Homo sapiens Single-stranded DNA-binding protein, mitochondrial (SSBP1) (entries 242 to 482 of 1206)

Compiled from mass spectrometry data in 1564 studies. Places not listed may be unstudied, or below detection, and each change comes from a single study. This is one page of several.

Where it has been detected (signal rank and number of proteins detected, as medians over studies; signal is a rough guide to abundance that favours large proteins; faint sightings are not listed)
MDA-MB-436 cells	rank 310 of 1600 (1 study)
LNCaP-abl cells	rank 330 of 1900 (1 study)
vertebra bone marrow	rank 570 of 5400 (1 study)
alveolar type 2 epithelial cells	rank 390 of 2600 (1 study)
Panc 10.05 cells	rank 570 of 5500 (1 study)
HEL cells	rank 580 of 5500 (1 study)
2102Ep cells	rank 440 of 3200 (1 study)
neuroepithelial stem cells	rank 440 of 3200 (1 study)
H1944 cells	rank 400 of 2700 (1 study)
pancreatic stellate cells	rank 400 of 2600 (2 studies, 240 to 570)
acute myeloid leukemia cells	rank 520 of 4300 (1 study)
U-87 MG cells	rank 570 of 5200 (4 studies, 500 to 1500)
telencephalic organoids	rank 610 of 5900 (1 study)
OE19 cells	rank 450 of 3200 (1 study)
cerebral cortex	rank 590 of 5500 (5 studies, 360 to 960)
ovarian tumor	rank 680 of 7300 (3 studies, 430 to 1100)
NB4 cells	rank 560 of 4900 (2 studies, 520 to 600)
brain	rank 560 of 4900 (4 studies, 440 to 890)
H4 neuroglioma cells	rank 470 of 3500 (1 study)
RPE1 cells	rank 440 of 3000 (5 studies, 320 to 1800)
Jurkat cells	rank 620 of 5900 (18 studies, middle half 370 to 790)
pluripotent stem cells	rank 610 of 5600 (1 study)
AsPC-1 cells	rank 510 of 4000 (3 studies, 440 to 580)
BT12 cells	rank 390 of 2400 (1 study)
exocrine pancreas	rank 620 of 5800 (2 studies, 510 to 730)
HEK293T cells (Homo sapiens with Human immunodeficiency virus 2)	rank 230 of 820 (1 study)
AGS cells	rank 590 of 5300 (3 studies, 470 to 760)
cerebral organoids	rank 600 of 5400 (9 studies, middle half 590 to 840)
mature monocyte-derived dendritic cells (Homo sapiens with human herpesvirus 2)	rank 510 of 3800 (1 study)
Huh7 cells (Homo sapiens with Severe acute respiratory syndrome coronavirus 2)	rank 630 of 5900 (2 studies, 500 to 760)
hippocampal graft (Homo sapiens with Mus musculus)	rank 720 of 7600 (1 study)
monocyte-derived mature dendritic cells (Homo sapiens with Human alphaherpesvirus 2)	rank 510 of 3900 (1 study)
hESC-derived organoids	rank 700 of 7200 (1 study)
HT-29 cells	rank 700 of 7100 (6 studies, 150 to 870)
monocyte-derived mature dendritic cells (Homo sapiens with Human alphaherpesvirus 1)	rank 520 of 3900 (1 study)
iPSC-derived cardiomyocyte differentiation culture	rank 550 of 4400 (1 study)
OMM2.3 cells	rank 480 of 3300 (1 study)
ME-1 cells	rank 630 of 5800 (1 study)
C1R cells	rank 400 of 2200 (1 study)
Flp-In 293 cells	rank 730 of 7700 (1 study)
MIA PaCa-2 cells	rank 600 of 5100 (13 studies, middle half 530 to 780)
induced regulatory T cells	rank 500 of 3500 (1 study)
valve interstitial cells	rank 730 of 7600 (1 study)
SK-HEP-1 cells	rank 510 of 3600 (1 study)
differentiated SH-SY5Y cells	rank 310 of 1300 (1 study)
mature monocyte-derived dendritic cells	rank 520 of 3800 (1 study)
substantia nigra	rank 590 of 4800 (3 studies, 420 to 830)
cardiac organoids	rank 620 of 5200 (2 studies, 390 to 840)
bile duct	rank 580 of 4600 (1 study)
jejunal enterocytes	rank 670 of 6200 (1 study)
pelvis	rank 630 of 5400 (1 study)
MUTZ-3 cells	rank 550 of 4200 (1 study)
ACHN cells	rank 500 of 3400 (1 study)
frontal lobe	rank 470 of 3000 (1 study)
olfactory bulb	rank 480 of 3000 (2 studies, 210 to 740)
nasal epithelium ALI culture (Homo sapiens with Severe acute respiratory syndrome coronavirus 2)	rank 570 of 4300 (1 study)
umbilical cord blood	rank 400 of 2200 (1 study)
WM239A cells	rank 730 of 7200 (1 study)
CaOV3 cells	rank 610 of 5000 (1 study)
keratinocytes	rank 560 of 4100 (6 studies, 270 to 880)
mature monocyte-derived dendritic cells (Homo sapiens with human herpesvirus 1)	rank 540 of 3800 (1 study)
CHLA-266 cells	rank 460 of 2700 (1 study)
bronchial epithelial cells	rank 530 of 3700 (3 studies, 520 to 2700)
BT-549 cells	rank 670 of 5900 (4 studies, 380 to 1200)
DKFZ-BT40 cells	rank 660 of 5600 (1 study)
HCT116 cells	rank 630 of 5100 (34 studies, middle half 460 to 1100)
Capan-2 cells	rank 430 of 2400 (3 studies, 360 to 640)
neural progenitor cells	rank 550 of 4000 (6 studies, 370 to 890)
chorionic villi	rank 340 of 1500 (1 study)
monocyte-derived mature dendritic cells	rank 550 of 3900 (1 study)
tumor pericytes	rank 660 of 5600 (1 study)
H226 cells	rank 500 of 3100 (1 study)
monocytes (Homo sapiens with Zika virus)	rank 480 of 2800 (1 study)
MKN45 cells	rank 440 of 2400 (1 study)
PNT1A cells	rank 650 of 5300 (1 study)
SUM159PT cells	rank 670 of 5600 (6 studies, 260 to 2000)
CD8+ T cells	rank 440 of 2400 (4 studies, 400 to 650)
KYSE-270 cells	rank 820 of 8300 (1 study)
medulloblastoma tumor	rank 820 of 8300 (1 study)
1411H cells	rank 410 of 2100 (1 study)
gastric tumor tissue	rank 350 of 1500 (1 study)
Caco-2 cells (Homo sapiens with Severe acute respiratory syndrome coronavirus 2)	rank 650 of 5100 (4 studies, 590 to 1900)
iPSC-derived macrophages	rank 620 of 4500 (4 studies, 310 to 780)
giant cell tumor of bone cells	rank 770 of 7000 (1 study)
LN-229 cells	rank 410 of 2000 (2 studies, 390 to 420)
neural stem cell spheroids	rank 470 of 2600 (1 study)
tonsil	rank 650 of 5000 (1 study)
brainstem organoids	rank 500 of 3000 (1 study)
pancreatic ductal adenocarcinoma cells	rank 350 of 1400 (1 study)
nasal epithelium ALI culture	rank 600 of 4300 (1 study)
bone marrow mesenchymal stromal cells	rank 640 of 4800 (2 studies, 510 to 770)
esophagus	rank 540 of 3400 (5 studies, 470 to 1600)
QH cells	rank 550 of 3500 (1 study)
iPSC-derived midbrain dopaminergic neurons	rank 770 of 6800 (2 studies, 390 to 1100)
WM-266-4 cells	rank 460 of 2500 (1 study)
intermediate monocytes	rank 600 of 4100 (1 study)
intervertebral disc	rank 350 of 1400 (1 study)
IGROV1 cells	rank 680 of 5200 (1 study)
hippocampus	rank 610 of 4100 (4 studies, 320 to 1100)
proximal tubular epithelial cells	rank 750 of 6400 (1 study)
JHOC-5 cells	rank 780 of 6900 (2 studies, 760 to 810)
T47D cells	rank 620 of 4300 (8 studies, middle half 480 to 1100)
HMEC-1 cells	rank 540 of 3300 (1 study)
NIH:OVCAR-3 cells	rank 660 of 4900 (1 study)
cerebellum	rank 560 of 3500 (4 studies, 200 to 1000)
MFM223 and MDA-MB-231 cells	rank 790 of 6900 (1 study)
SGBS preadipocytes	rank 490 of 2600 (1 study)
naive T cells	rank 710 of 5400 (1 study)
SK-MEL-28 cells	rank 810 of 7000 (2 studies, 230 to 1400)
dermal lymphatic endothelial cells	rank 660 of 4600 (1 study)
pancreatic stroma	rank 430 of 2000 (1 study)
endometrial organoids	rank 320 of 1100 (1 study)
cultured breast cell line	rank 810 of 6900 (1 study)
pelvis bone marrow	rank 720 of 5500 (1 study)
HCC827 cells	rank 650 of 4500 (2 studies, 580 to 720)
THP-1 cells	rank 660 of 4600 (18 studies, middle half 560 to 930)
SKM-1 cells	rank 750 of 6000 (1 study)
AC16 cells	rank 780 of 6500 (2 studies, 650 to 920)
AML cells	rank 750 of 5800 (4 studies, 270 to 1900)
granulosa cells	rank 620 of 4000 (4 studies, 480 to 810)
BJ fibroblasts	rank 490 of 2500 (1 study)
thyroid gland	rank 620 of 4000 (3 studies, 240 to 690)
aortic smooth muscle cells	rank 710 of 5300 (1 study)
gastric tumor tissue immune cells	rank 400 of 1600 (1 study)
OCI-AML3 cells	rank 640 of 4300 (3 studies, 400 to 1100)
HMC3 cells	rank 880 of 8100 (2 studies, 280 to 1500)
anterior lens capsule	rank 730 of 5500 (1 study)
metastatic tumor	rank 450 of 2100 (1 study)
liver sinusoidal endothelial cells	rank 820 of 6800 (1 study)
LNCaP cells	rank 700 of 5000 (8 studies, middle half 410 to 1200)
renal proximal tubular epithelial cells	rank 860 of 7500 (1 study)
KARPAS-45 cells	rank 580 of 3400 (1 study)
brain endothelial cells	rank 920 of 8500 (1 study)
lung	rank 690 of 4700 (7 studies, 500 to 2300)
semen	rank 360 of 1300 (2 studies, 210 to 500)
SK-OV-3 cells	rank 620 of 3900 (5 studies, 180 to 1600)
heart	rank 530 of 2800 (5 studies, 340 to 770)
A549 cells (Homo sapiens with Severe acute respiratory syndrome coronavirus 2)	rank 640 of 4100 (4 studies, 460 to 870)
astrocytes (Homo sapiens with Human immunodeficiency virus 1 with Severe acute respiratory syndrome coronavirus 2)	rank 750 of 5600 (1 study)
chorionic villus	rank 260 of 680 (1 study)
renal proximal tubular epithelial cells (Homo sapiens with BK polyomavirus)	rank 870 of 7500 (1 study)
CD34+ bone marrow cells	rank 640 of 4100 (1 study)
Caki-1 cells	rank 480 of 2300 (2 studies, 350 to 620)
brain microvascular endothelial cells	rank 710 of 4900 (5 studies, 630 to 2600)
iPSC-derived astrocytes (Homo sapiens with JC polyomavirus)	rank 880 of 7600 (1 study)
786-O cells	rank 370 of 1400 (2 studies, 140 to 600)
thymus	rank 560 of 3100 (1 study)
vertebral bone	rank 190 of 360 (1 study)
primary hepatocytes	rank 750 of 5400 (2 studies, 670 to 830)
SK-MEL-239 cells	rank 700 of 4700 (1 study)
MOLM-13 cells	rank 710 of 4800 (4 studies, 500 to 970)
medulloblastoma	rank 900 of 7700 (2 studies, 780 to 1000)
hepatic stellate cells	rank 820 of 6400 (1 study)
Huh-7 Lunet cells	rank 530 of 2700 (1 study)
WPMY-1 cells	rank 570 of 3100 (1 study)
UM-UC-3 cells	rank 660 of 4100 (2 studies, 580 to 740)
Kasumi-1 cells	rank 690 of 4500 (3 studies, 640 to 930)
SD-1 cells	rank 780 of 5700 (1 study)
HaCaT cells	rank 570 of 3000 (8 studies, middle half 490 to 920)
memory T cells	rank 770 of 5500 (1 study)
colon	rank 680 of 4300 (9 studies, middle half 420 to 820)
JSQ-3 cells	rank 600 of 3300 (1 study)
epidermis of skin equivalent	rank 630 of 3700 (1 study)
BPH1 cells	rank 420 of 1600 (1 study)
SW48 cells	rank 610 of 3400 (1 study)
glioblastoma	rank 610 of 3400 (8 studies, middle half 420 to 800)
OCI-AML2 cells	rank 760 of 5200 (2 studies, 390 to 1100)
HUVEC	rank 820 of 6000 (7 studies, 310 to 1100)
ERα-CALUX cells	rank 720 of 4700 (1 study)
SW1710 cells	rank 530 of 2500 (1 study)
T24 cells	rank 700 of 4400 (4 studies, 540 to 1500)
kidney endothelial cells	rank 980 of 8500 (1 study)
BE(2)-C cells	rank 780 of 5400 (2 studies, 80 to 1500)
head and neck squamous cell carcinoma tumor	rank 1000 of 9200 (1 study)
kidney organoids	rank 660 of 3800 (2 studies, 480 to 840)
luminal progenitor cells	rank 810 of 5800 (1 study)
tumor-associated macrophages	rank 730 of 4700 (2 studies, 210 to 1300)
PL-21 cells	rank 810 of 5700 (1 study)
THP-1 macrophages	rank 610 of 3200 (11 studies, middle half 450 to 1100)
KGN cells	rank 690 of 4100 (3 studies, 420 to 830)
Burkitt lymphoma tumor	rank 750 of 4900 (1 study)
SUIT-2 cells	rank 520 of 2300 (2 studies, 370 to 660)
left ventricle myocardium	rank 570 of 2700 (2 studies, 260 to 870)
aortic endothelial cells	rank 850 of 6100 (2 studies, 710 to 990)
GSC456 glioblastoma stem cells	rank 910 of 7000 (1 study)
blood outgrowth endothelial cells	rank 990 of 8300 (1 study)
LN-18 cells	rank 520 of 2300 (1 study)
iPS cells	rank 630 of 3400 (5 studies, 530 to 860)
P12-ICHIKAWA cells	rank 630 of 3300 (1 study)
HepG2 cells	rank 840 of 5800 (21 studies, middle half 480 to 1200)
exocrine pancreas parenchyma	rank 540 of 2500 (1 study)
CCRF-CEM cells	rank 660 of 3600 (1 study)
RD cells (Homo sapiens with Enterovirus A71)	rank 560 of 2600 (1 study)
lung endothelial cells	rank 1000 of 8500 (1 study)
premotor cortex	rank 670 of 3700 (1 study)
liver endothelial cells	rank 1000 of 8400 (1 study)
astrocytes (Homo sapiens with Severe acute respiratory syndrome coronavirus 2)	rank 820 of 5600 (1 study)
DKFZ-BT66 cells	rank 830 of 5700 (1 study)
MDA-MB-231 cells	rank 710 of 4100 (38 studies, middle half 450 to 1000)
3D bone model	rank 640 of 3300 (1 study)
HEK293A cells	rank 730 of 4400 (1 study)
triple-negative breast cancer cells	rank 530 of 2300 (1 study)
iPSC-derived cortical neurons	rank 820 of 5500 (2 studies, 520 to 1100)
cancer-associated fibroblasts	rank 910 of 6700 (2 studies, 810 to 1000)
high-grade glioma	rank 650 of 3500 (2 studies, 600 to 700)
jejunal mucosa	rank 890 of 6400 (1 study)
H4 cells	rank 800 of 5100 (1 study)
Hs 766T cells	rank 550 of 2400 (2 studies, 490 to 610)
microglia	rank 950 of 7200 (1 study)
bronchoalveolar lavage fluid	rank 760 of 4600 (1 study)
Caki-2 cells	rank 640 of 3300 (1 study)
PC-3 and PC-3M cells	rank 580 of 2600 (1 study)
naive B cells	rank 640 of 3300 (2 studies, 340 to 950)
left ventricle	rank 800 of 5000 (5 studies, 690 to 1000)
PC-3 cells	rank 860 of 5800 (8 studies, middle half 650 to 1300)
prostate	rank 780 of 4700 (2 studies, 320 to 1200)
SUP-T1 cells	rank 590 of 2700 (2 studies, 370 to 810)
MCF7 and T47D cells	rank 980 of 7400 (1 study)
ML-2 cells	rank 870 of 5800 (1 study)
small airway	rank 580 of 2600 (1 study)
U2OS cells	rank 810 of 5000 (19 studies, middle half 600 to 930)
placenta	rank 460 of 1600 (3 studies, 340 to 1700)
UMRC-2 cells	rank 560 of 2400 (1 study)
HEK293T cells (Homo sapiens with Human immunodeficiency virus 1)	rank 320 of 800 (1 study)
NCI-H1650 cells	rank 660 of 3300 (1 study)
EOL-1 cells	rank 880 of 5900 (1 study)
epithelium overlying fibroblastic foci	rank 580 of 2500 (1 study)
right atrium	rank 840 of 5200 (2 studies, 810 to 870)
T-ALL cells	rank 800 of 4800 (2 studies, 580 to 1000)
A-498 cells	rank 850 of 5300 (2 studies, 500 to 1200)
glomeruli	rank 720 of 3800 (2 studies, 660 to 780)
DLD-1 cells	rank 720 of 3800 (9 studies, middle half 490 to 990)
HepAD38 cells	rank 770 of 4400 (1 study)
HCT-15 cells	rank 890 of 5900 (2 studies, 370 to 1400)
ECRF24 cells	rank 670 of 3300 (1 study)
honeycomb cyst airway	rank 690 of 3500 (1 study)
LPS141 cells	rank 950 of 6600 (1 study)
patient-derived tumoroids	rank 950 of 6600 (1 study)
COR-L24 cells	rank 1100 of 8500 (1 study)
frontal cortex	rank 690 of 3500 (6 studies, 240 to 1900)
MDA-MB-468 cells	rank 870 of 5600 (5 studies, 550 to 2500)